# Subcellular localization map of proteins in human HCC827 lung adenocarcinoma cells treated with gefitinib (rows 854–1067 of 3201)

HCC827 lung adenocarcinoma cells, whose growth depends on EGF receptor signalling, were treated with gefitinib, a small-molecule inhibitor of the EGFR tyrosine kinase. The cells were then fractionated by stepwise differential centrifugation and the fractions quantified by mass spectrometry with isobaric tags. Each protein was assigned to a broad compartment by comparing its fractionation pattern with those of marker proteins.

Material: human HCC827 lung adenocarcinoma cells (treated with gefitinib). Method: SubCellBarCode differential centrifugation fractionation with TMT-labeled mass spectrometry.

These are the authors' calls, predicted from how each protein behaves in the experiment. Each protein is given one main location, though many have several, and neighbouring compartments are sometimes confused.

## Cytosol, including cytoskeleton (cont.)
{"gene": "TTC21B", "note": ""}
{"gene": "TTC4", "note": ""}
{"gene": "TTC8", "note": ""}
{"gene": "TTC9C", "note": ""}
{"gene": "TTI1", "note": ""}
{"gene": "TTK", "note": ""}
{"gene": "TTLL12", "note": ""}
{"gene": "TTLL4", "note": ""}
{"gene": "TUBE1", "note": ""}
{"gene": "TUBG1", "note": ""}
{"gene": "TUBGCP3", "note": ""}
{"gene": "TUBGCP4", "note": ""}
{"gene": "TUBGCP5", "note": ""}
{"gene": "TUBGCP6", "note": ""}
{"gene": "TUSC1", "note": ""}
{"gene": "TXNDC9", "note": ""}
{"gene": "TXNL1", "note": ""}
{"gene": "TYW3", "note": ""}
{"gene": "UBA1", "note": ""}
{"gene": "UBA2", "note": ""}
{"gene": "UBA3", "note": ""}
{"gene": "UBE2Q1", "note": ""}
{"gene": "UBE3C", "note": ""}
{"gene": "UBL4A", "note": ""}
{"gene": "UBL7", "note": ""}
{"gene": "UBP1", "note": "annotated in UniProt as nucleus"}
{"gene": "UBQLN1", "note": ""}
{"gene": "UBQLN2", "note": ""}
{"gene": "UBQLN4", "note": ""}
{"gene": "UBR1", "note": ""}
{"gene": "UBR2", "note": "annotated in UniProt as nucleus and chromosome"}
{"gene": "UBR3", "note": "annotated in UniProt as membrane"}
{"gene": "UBR4", "note": ""}
{"gene": "UBR7", "note": ""}
{"gene": "UBXN1", "note": ""}
{"gene": "UCHL5", "note": ""}
{"gene": "UCK2", "note": ""}
{"gene": "UGDH", "note": ""}
{"gene": "ULK1", "note": ""}
{"gene": "UNC45A", "note": ""}
{"gene": "UPF1", "note": ""}
{"gene": "UPRT", "note": ""}
{"gene": "USO1", "note": ""}
{"gene": "USP13", "note": ""}
{"gene": "USP14", "note": ""}
{"gene": "USP15", "note": ""}
{"gene": "USP19", "note": "annotated in UniProt as endoplasmic reticulum"}
{"gene": "USP32", "note": "annotated in UniProt as Golgi"}
{"gene": "USP38", "note": ""}
{"gene": "USP4", "note": ""}
{"gene": "USP40", "note": ""}
{"gene": "USP5", "note": ""}
{"gene": "USP9X", "note": ""}
{"gene": "UXT", "note": ""}
{"gene": "VAT1", "note": ""}
{"gene": "VAV2", "note": ""}
{"gene": "VBP1", "note": ""}
{"gene": "VPS11", "note": ""}
{"gene": "VPS16", "note": ""}
{"gene": "VPS18", "note": ""}
{"gene": "VPS26A", "note": ""}
{"gene": "VPS26B", "note": ""}
{"gene": "VPS29", "note": ""}
{"gene": "VPS33A", "note": ""}
{"gene": "VPS35", "note": ""}
{"gene": "VPS37C", "note": "annotated in UniProt as late endosome membrane"}
{"gene": "VPS8", "note": "annotated in UniProt as early endosome"}
{"gene": "VTA1", "note": ""}
{"gene": "WASF1", "note": ""}
{"gene": "WDR13", "note": "annotated in UniProt as nucleus"}
{"gene": "WDR19", "note": ""}
{"gene": "WDR4", "note": "annotated in UniProt as nucleus and chromosome"}
{"gene": "WDR44", "note": ""}
{"gene": "WDR6", "note": ""}
{"gene": "WDR70", "note": ""}
{"gene": "WDR73", "note": ""}
{"gene": "WDTC1", "note": ""}
{"gene": "XPA", "note": "annotated in UniProt as nucleus"}
{"gene": "XPO1", "note": ""}
{"gene": "XPO5", "note": ""}
{"gene": "XPO6", "note": ""}
{"gene": "XPOT", "note": ""}
{"gene": "XRCC3", "note": ""}
{"gene": "YAP1", "note": ""}
{"gene": "YOD1", "note": ""}
{"gene": "YTHDF3", "note": ""}
{"gene": "YWHAB", "note": ""}
{"gene": "YWHAE", "note": ""}
{"gene": "YWHAG", "note": ""}
{"gene": "YWHAH", "note": ""}
{"gene": "ZBTB3", "note": "annotated in UniProt as nucleus"}
{"gene": "ZCCHC2", "note": ""}
{"gene": "ZER1", "note": ""}
{"gene": "ZFAND5", "note": ""}
{"gene": "ZFAND6", "note": ""}
{"gene": "ZFYVE21", "note": ""}
{"gene": "ZIC2", "note": ""}
{"gene": "ZNF428", "note": ""}
{"gene": "ZNF511", "note": "annotated in UniProt as nucleus"}
{"gene": "ZNHIT2", "note": ""}
{"gene": "ZRANB2", "note": "annotated in UniProt as nucleus"}
{"gene": "ZSWIM8", "note": ""}
{"gene": "ZWINT", "note": "annotated in UniProt as nucleus and chromosome"}
{"gene": "ZYG11B", "note": ""}
{"gene": "ZZEF1", "note": ""}

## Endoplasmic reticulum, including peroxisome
{"gene": "ABHD12", "note": ""}
{"gene": "ABHD6", "note": "annotated in UniProt as late endosome membrane and lysosome"}
{"gene": "ACSL3", "note": ""}
{"gene": "ALDH3A2", "note": ""}
{"gene": "ALG11", "note": ""}
{"gene": "ALG2", "note": ""}
{"gene": "ALG3", "note": ""}
{"gene": "ALG5", "note": ""}
{"gene": "ANKRD46", "note": ""}
{"gene": "ANO6", "note": "annotated in UniProt as cell membrane"}
{"gene": "ASPH", "note": ""}
{"gene": "ATP2A2", "note": ""}
{"gene": "ATP7A", "note": ""}
{"gene": "BCAP29", "note": ""}
{"gene": "BCAP31", "note": ""}
{"gene": "BMPR1A", "note": "annotated in UniProt as cell membrane and cell surface"}
{"gene": "C18orf32", "note": ""}
{"gene": "C6orf120", "note": "annotated in UniProt as secreted"}
{"gene": "CANX", "note": ""}
{"gene": "CCDC47", "note": ""}
{"gene": "CDS1", "note": ""}
{"gene": "CEPT1", "note": ""}
{"gene": "CERS5", "note": ""}
{"gene": "CLCC1", "note": ""}
{"gene": "CLGN", "note": ""}
{"gene": "CLPTM1", "note": ""}
{"gene": "CLPTM1L", "note": ""}
{"gene": "CRELD1", "note": ""}
{"gene": "CYP51A1", "note": ""}
{"gene": "DAD1", "note": ""}
{"gene": "DDOST", "note": ""}
{"gene": "DDRGK1", "note": ""}
{"gene": "DHCR24", "note": ""}
{"gene": "DHCR7", "note": ""}
{"gene": "DHRS7", "note": ""}
{"gene": "DHRS7B", "note": ""}
{"gene": "DLAT", "note": "annotated in UniProt as mitochondrion"}
{"gene": "DPM1", "note": ""}
{"gene": "DPY19L1", "note": ""}
{"gene": "EGFR", "note": ""}
{"gene": "EI24", "note": ""}
{"gene": "EIF2AK3", "note": ""}
{"gene": "ELOVL7", "note": ""}
{"gene": "EPHX1", "note": ""}
{"gene": "ERN1", "note": ""}
{"gene": "EXT2", "note": ""}
{"gene": "F3", "note": ""}
{"gene": "FADS1", "note": ""}
{"gene": "FADS2", "note": ""}
{"gene": "FAF2", "note": ""}
{"gene": "FNDC3B", "note": ""}
{"gene": "FOLR1", "note": "annotated in UniProt as cell membrane and apical cell membrane"}
{"gene": "GGCX", "note": ""}
{"gene": "HM13", "note": ""}
{"gene": "LMF2", "note": ""}
{"gene": "LPCAT1", "note": ""}
{"gene": "LPCAT4", "note": ""}
{"gene": "LRRC59", "note": ""}
{"gene": "MBLAC2", "note": ""}
{"gene": "MBOAT2", "note": ""}
{"gene": "MFGE8", "note": ""}
{"gene": "MLEC", "note": ""}
{"gene": "MMGT1", "note": ""}
{"gene": "NBAS", "note": ""}
{"gene": "NCEH1", "note": ""}
{"gene": "NCSTN", "note": ""}
{"gene": "NFXL1", "note": ""}
{"gene": "OSBPL8", "note": ""}
{"gene": "PIGA", "note": ""}
{"gene": "PIGN", "note": ""}
{"gene": "PIGU", "note": ""}
{"gene": "PKMYT1", "note": ""}
{"gene": "PLXNA1", "note": "annotated in UniProt as cell membrane"}
{"gene": "PRSS21", "note": "annotated in UniProt as cell membrane"}
{"gene": "RAB10", "note": ""}
{"gene": "RAB18", "note": ""}
{"gene": "RAB5C", "note": "annotated in UniProt as cell membrane and early endosome membrane"}
{"gene": "RDH11", "note": ""}
{"gene": "RETSAT", "note": ""}
{"gene": "RP2", "note": "annotated in UniProt as cell membrane and cell projection"}
{"gene": "RPN1", "note": ""}
{"gene": "RPN2", "note": ""}
{"gene": "SCD", "note": ""}
{"gene": "SCD5", "note": ""}
{"gene": "SEC11A", "note": ""}
{"gene": "SEL1L", "note": ""}
{"gene": "SGPL1", "note": ""}
{"gene": "SLC27A2", "note": ""}
{"gene": "SLC27A4", "note": ""}
{"gene": "SLC39A7", "note": ""}
{"gene": "SOAT1", "note": ""}
{"gene": "SPCS3", "note": ""}
{"gene": "SPTLC2", "note": ""}
{"gene": "SREBF1", "note": ""}
{"gene": "SRPRB", "note": ""}
{"gene": "SSR3", "note": ""}
{"gene": "SSR4", "note": ""}
{"gene": "STT3A", "note": ""}
{"gene": "STT3B", "note": ""}
{"gene": "STX18", "note": ""}
{"gene": "TAP1", "note": ""}
{"gene": "TAPT1", "note": "annotated in UniProt as cytoplasm and cytoskeleton"}
{"gene": "TBC1D20", "note": ""}
{"gene": "TECR", "note": ""}
{"gene": "THEM6", "note": "annotated in UniProt as secreted"}
{"gene": "TMBIM1", "note": ""}
{"gene": "TMBIM6", "note": ""}
{"gene": "TMEM120A", "note": ""}
{"gene": "TMEM222", "note": ""}